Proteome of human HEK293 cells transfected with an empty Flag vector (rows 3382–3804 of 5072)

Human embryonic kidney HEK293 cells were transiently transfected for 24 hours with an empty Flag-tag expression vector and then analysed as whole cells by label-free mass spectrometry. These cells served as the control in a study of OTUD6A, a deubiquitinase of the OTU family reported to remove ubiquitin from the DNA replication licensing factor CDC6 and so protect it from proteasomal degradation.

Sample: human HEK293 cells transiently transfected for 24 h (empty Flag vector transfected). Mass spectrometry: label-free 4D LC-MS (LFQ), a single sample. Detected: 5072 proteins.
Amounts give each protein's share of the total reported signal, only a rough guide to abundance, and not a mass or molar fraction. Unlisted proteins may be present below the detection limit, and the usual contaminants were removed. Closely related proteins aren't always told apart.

* PPIL3 — 34 ppm
* GOLGA5 — 34 ppm
* BPHL — 34 ppm
* PSEN1 — 34 ppm
* TBC1D13 — 34 ppm
* SPECC1 — 34 ppm
* MAOA — 34 ppm
* NAPG — 34 ppm
* ATP2C1 — 34 ppm
* SMARCD2 — 34 ppm
* LTV1 — 34 ppm
* GPSM1 — 34 ppm
* RPE — 34 ppm
* BPTF — 34 ppm
* RNF167 — 34 ppm
* TOM1L2 — 33 ppm
* ARFGEF2 — 33 ppm
* ATAD2 — 33 ppm
* NOL7 — 33 ppm
* CTDP1 — 33 ppm
* CHUK — 33 ppm
* CKAP2 — 33 ppm
* INTS10 — 33 ppm
* NOL10 — 33 ppm
* TMED3 — 33 ppm
* SPATS2L — 33 ppm
* SEC24B — 33 ppm
* LMF2 — 33 ppm
* ARHGAP35 — 33 ppm
* SEPTIN10 — 33 ppm
* CAPG — 33 ppm
* ARHGEF7 — 33 ppm
* EIF4E2 — 33 ppm
* NDUFAF1 — 33 ppm
* NDRG2 — 33 ppm
* CNOT8 — 33 ppm
* MLF2 — 33 ppm
* PIPSL — 33 ppm
* SRPK2 — 33 ppm
* SEC24D — 33 ppm
* WDR45 — 33 ppm
* TRMU — 33 ppm
* MED4 — 33 ppm
* CLU — 33 ppm
* SNF8 — 33 ppm
* MAP7D1 — 33 ppm
* VPS26C — 33 ppm
* MCAT — 33 ppm
* TAF8 — 33 ppm
* CIAO3 — 33 ppm
* TMEM209 — 33 ppm
* FAM114A2 — 33 ppm
* FAR2 — 33 ppm
* PPHLN1 — 33 ppm
* SCO2 — 33 ppm
* ZCCHC3 — 33 ppm
* UQCC2 — 33 ppm
* HS1BP3 — 33 ppm
* C2CD5 — 33 ppm
* PLK1 — 33 ppm
* RUFY1 — 33 ppm
* EIF2D — 33 ppm
* TTC9C — 33 ppm
* AMPD2 — 33 ppm
* DDX10 — 32 ppm
* SNTB2 — 32 ppm
* CDK5RAP1 — 32 ppm
* SNX18 — 32 ppm
* NT5C3A — 32 ppm
* RAMAC — 32 ppm
* PUS7 — 32 ppm
* ERAP2 — 32 ppm
* NUDT9 — 32 ppm
* CUL5 — 32 ppm
* MRPS24 — 32 ppm
* CD55 — 32 ppm
* PAPSS2 — 32 ppm
* SLC7A2 — 32 ppm
* PIGK — 32 ppm
* ECHDC1 — 32 ppm
* BCKDHA — 32 ppm
* TXLNG — 32 ppm
* GFUS — 32 ppm
* GALNT7 — 32 ppm
* SDAD1 — 32 ppm
* NDUFC2/NDUFC2-KCTD14 — 32 ppm
* OS9 — 32 ppm
* RBPJ — 32 ppm
* TOM1 — 32 ppm
* SMG8 — 32 ppm
* KNSTRN — 32 ppm
* C19orf25 — 32 ppm
* LZTFL1 — 32 ppm
* GMPPB — 32 ppm
* RSRC1 — 32 ppm
* VPS33A — 32 ppm
* PPFIA1 — 32 ppm
* UBAC1 — 32 ppm
* PTGFRN — 32 ppm
* TMX4 — 32 ppm
* PGM2L1 — 32 ppm
* ARFGEF3/FIBP — 32 ppm
* TRMT6 — 32 ppm
* ZMYND8 — 32 ppm
* ZFYVE16 — 32 ppm
* SPTLC2 — 32 ppm
* LUZP1 — 32 ppm
* COG1 — 31 ppm
* BRD4 — 31 ppm
* BABAM2 — 31 ppm
* INTS11 — 31 ppm
* RPRD2 — 31 ppm
* MKI67 — 31 ppm
* P4HA2 — 31 ppm
* NOL12 — 31 ppm
* SELENOM — 31 ppm
* MTA3 — 31 ppm
* LIN28B — 31 ppm
* MAPRE3 — 31 ppm
* OCRL — 31 ppm
* TTK — 31 ppm
* C1orf52 — 31 ppm
* ADGRE5 — 31 ppm
* ZMYM4 — 31 ppm
* ASAH1 — 31 ppm
* DHX57 — 31 ppm
* HMCES — 31 ppm
* NDC80 — 31 ppm
* PXN — 31 ppm
* RANBP9 — 31 ppm
* UBE4B — 31 ppm
* PDXP — 31 ppm
* HSCB — 31 ppm
* CERT1 — 31 ppm
* RAI14 — 31 ppm
* MOCS3 — 31 ppm
* CHD1L — 31 ppm
* ATG7 — 31 ppm
* RBPMS — 31 ppm
* ODR4 — 31 ppm
* PFKFB2/PFKFB3 — 31 ppm
* WDFY1 — 31 ppm
* COQ8A — 31 ppm
* MYL6B — 31 ppm
* ERC1 — 31 ppm
* NFKB1 — 31 ppm
* EHMT2 — 31 ppm
* POLR1F — 31 ppm
* MAPRE2 — 31 ppm
* UBE2T — 30 ppm
* PRC1 — 30 ppm
* WDR48 — 30 ppm
* RBM6 — 30 ppm
* ARIH2 — 30 ppm
* RBM4B — 30 ppm
* EPHA2 — 30 ppm
* ERGIC1 — 30 ppm
* DDX19B — 30 ppm
* FASTKD5 — 30 ppm
* SFXN2 — 30 ppm
* CNOT10 — 30 ppm
* PLSCR1 — 30 ppm
* STK38L — 30 ppm
* TATDN1 — 30 ppm
* RABGGTB — 30 ppm
* TAP1 — 30 ppm
* RNF14 — 30 ppm
* ATF7IP — 30 ppm
* MAP3K20 — 30 ppm
* PPIL2 — 30 ppm
* NR2C2AP — 30 ppm
* C5orf22 — 30 ppm
* TAGLN — 30 ppm
* BUD23 — 30 ppm
* CNOT11 — 30 ppm
* ITSN2 — 30 ppm
* NLRX1 — 30 ppm
* ARHGEF1 — 30 ppm
* ACBD5 — 30 ppm
* EXOC1 — 30 ppm
* MSH3 — 30 ppm
* USP34 — 30 ppm
* PARG — 30 ppm
* MED17 — 30 ppm
* DHPS — 30 ppm
* MRFAP1 — 30 ppm
* SNAP29 — 30 ppm
* VPS26B — 30 ppm
* ZFAND5 — 30 ppm
* SNX9 — 30 ppm
* ERAL1 — 30 ppm
* TOMM5 — 30 ppm
* SUGP2 — 30 ppm
* COQ9 — 30 ppm
* UBE2J1 — 30 ppm
* VPS37B — 30 ppm
* YEATS4 — 30 ppm
* CANT1 — 30 ppm
* CBR3 — 30 ppm
* TMEM126A — 30 ppm
* ASF1B — 30 ppm
* LCMT1 — 30 ppm
* ATG9A — 30 ppm
* NDUFAF7 — 30 ppm
* ZBTB10 — 30 ppm
* MTMR1 — 30 ppm
* FANCD2 — 30 ppm
* ASH2L — 29 ppm
* NEDD4L — 29 ppm
* DHX33 — 29 ppm
* NUMB — 29 ppm
* COG3 — 29 ppm
* QPRT — 29 ppm
* RAB12 — 29 ppm
* SCAF11 — 29 ppm
* SIGMAR1 — 29 ppm
* METTL15 — 29 ppm
* COMMD5 — 29 ppm
* ALDH1L2 — 29 ppm
* ZNG1A/ZNG1B/ZNG1E/… — 29 ppm
* NPC1 — 29 ppm
* THUMPD3 — 29 ppm
* PRRC2B — 29 ppm
* TTYH3 — 29 ppm
* ORC3 — 29 ppm
* DLGAP4 — 29 ppm
* ETNK1 — 29 ppm
* ITGAV — 29 ppm
* RABGAP1L — 29 ppm
* ATRX — 29 ppm
* FSAF1 — 29 ppm
* CCDC88A — 29 ppm
* ALG10/ALG10B — 29 ppm
* RAD1 — 29 ppm
* PPP1R14C — 29 ppm
* CNNM4 — 29 ppm
* RBBP6 — 29 ppm
* ZNF638 — 29 ppm
* ARHGAP17 — 29 ppm
* APBB1 — 29 ppm
* DENND10/DENND10P1 — 29 ppm
* QRSL1 — 29 ppm
* IFIT5 — 29 ppm
* WARS2 — 29 ppm
* HSD17B7 — 29 ppm
* TBC1D4 — 29 ppm
* PPP2R1B — 29 ppm
* RABEP1 — 29 ppm
* TBK1 — 29 ppm
* SMAD5 — 29 ppm
* STRN3 — 29 ppm
* POM121C/POM121 — 29 ppm
* BCL2L13 — 29 ppm
* WDR26 — 29 ppm
* PDRG1 — 29 ppm
* HPCAL1 — 29 ppm
* STX10 — 29 ppm
* SFN — 29 ppm
* TNFRSF10A — 29 ppm
* BET1L — 29 ppm
* HPF1 — 28 ppm
* GAK — 28 ppm
* POLR3C — 28 ppm
* ATP13A3 — 28 ppm
* BORCS5 — 28 ppm
* TIPIN — 28 ppm
* TRIM21 — 28 ppm
* BRAT1 — 28 ppm
* ARID1A — 28 ppm
* TP53BP2 — 28 ppm
* CCDC85C — 28 ppm
* MCAM — 28 ppm
* ABHD12 — 28 ppm
* ADAM9 — 28 ppm
* DNAJB12 — 28 ppm
* SUGP1 — 28 ppm
* ZDHHC13 — 28 ppm
* NECAP1 — 28 ppm
* CHD1 — 28 ppm
* NFKB2 — 28 ppm
* FOXK2 — 28 ppm
* GOSR1 — 28 ppm
* MED15 — 28 ppm
* ARRB2 — 28 ppm
* SLC12A7 — 28 ppm
* GPX8 — 28 ppm
* STARD3NL — 28 ppm
* VAV2 — 28 ppm
* CSNK1G3 — 28 ppm
* OSTF1 — 28 ppm
* MOCS2 — 28 ppm
* SULT1A4/SULT1A3 — 28 ppm
* GUK1 — 28 ppm
* NIT1 — 28 ppm
* HAUS3 — 27 ppm
* OVCA2 — 27 ppm
* PPP4R1 — 27 ppm
* CDKN2AIP — 27 ppm
* GPAT3 — 27 ppm
* HMMR — 27 ppm
* ARAF — 27 ppm
* FBXW11 — 27 ppm
* MTA1 — 27 ppm
* SMG5 — 27 ppm
* MICALL1 — 27 ppm
* FSD1 — 27 ppm
* BOD1L1 — 27 ppm
* VCPIP1 — 27 ppm
* CAMK2G — 27 ppm
* ANAPC4 — 27 ppm
* PIK3R4 — 27 ppm
* MCM3AP — 27 ppm
* SLC1A3 — 27 ppm
* GPC1 — 27 ppm
* MRPS14 — 27 ppm
* RCC1L — 27 ppm
* MPP7 — 27 ppm
* RAD18 — 27 ppm
* MAIP1 — 27 ppm
* GSTZ1 — 27 ppm
* BACC1 — 27 ppm
* MEAK7 — 27 ppm
* HIRIP3 — 27 ppm
* SPEN — 27 ppm
* DGUOK — 27 ppm
* NCAPH2 — 27 ppm
* SCAF1 — 27 ppm
* GUSB — 27 ppm
* SAP30 — 27 ppm
* GOLGA2 — 27 ppm
* THG1L — 27 ppm
* RSU1 — 27 ppm
* ACVR1B — 27 ppm
* MRPS33 — 27 ppm
* KIF3A — 27 ppm
* GJA1 — 27 ppm
* LYPLAL1 — 27 ppm
* PVR — 27 ppm
* YES1 — 27 ppm
* AACS — 27 ppm
* STRBP — 26 ppm
* STK3 — 26 ppm
* MED27 — 26 ppm
* MAPK8 — 26 ppm
* VAC14 — 26 ppm
* UBR2 — 26 ppm
* CLIP1 — 26 ppm
* GOLM2 — 26 ppm
* RETREG3 — 26 ppm
* BCKDK — 26 ppm
* PLOD2 — 26 ppm
* SLC20A1 — 26 ppm
* GBE1 — 26 ppm
* ZC3H7A — 26 ppm
* SELENOO — 26 ppm
* CYP20A1 — 26 ppm
* CWC22 — 26 ppm
* MCU — 26 ppm
* ATP11C — 26 ppm
* EFL1 — 26 ppm
* MECR — 26 ppm
* INSR — 26 ppm
* ZC3H4 — 26 ppm
* BAZ1A — 26 ppm
* PHF2 — 26 ppm
* VPS36 — 26 ppm
* SAMD4B — 26 ppm
* CAP2 — 26 ppm
* DERA — 26 ppm
* TCAF1 — 26 ppm
* ANKLE2 — 26 ppm
* IRS2 — 26 ppm
* NBR1 — 26 ppm
* GGA1 — 26 ppm
* TXNDC15 — 26 ppm
* CAVIN3 — 26 ppm
* CIZ1 — 26 ppm
* INPPL1 — 26 ppm
* GGT7 — 26 ppm
* NHEJ1 — 26 ppm
* IGF1R — 26 ppm
* SCO1 — 26 ppm
* BDH2 — 26 ppm
* GTF2H3 — 26 ppm
* MAN2B1 — 26 ppm
* BRD7 — 26 ppm
* F11R — 26 ppm
* RABGEF1 — 26 ppm
* CEP43 — 26 ppm
* METTL3 — 26 ppm
* ABRAXAS2 — 26 ppm
* DCTN5 — 26 ppm
* ERCC3 — 26 ppm
* USP19 — 25 ppm
* BPNT2 — 25 ppm
* WRNIP1 — 25 ppm
* ACYP1 — 25 ppm
* ZMYM3 — 25 ppm
* POLG — 25 ppm
* NBN — 25 ppm
* DUSP3 — 25 ppm
* BRAP — 25 ppm
* GOLPH3L — 25 ppm
* GLMN — 25 ppm
* HMG20A — 25 ppm
* NOL8 — 25 ppm
* HOOK3 — 25 ppm
* CD46 — 25 ppm
* RFC1 — 25 ppm
* MKLN1 — 25 ppm
* DFFB — 25 ppm
* ATG101 — 25 ppm
* SARAF — 25 ppm
* LARS2 — 25 ppm
* TNFRSF10B — 25 ppm
* STAT5B/STAT5A — 25 ppm
* C15orf40 — 25 ppm
* LRRC41 — 25 ppm
* GLIPR2 — 25 ppm
* PPCS — 25 ppm
* LPCAT3 — 25 ppm
* AGRN — 25 ppm
* TACC3 — 25 ppm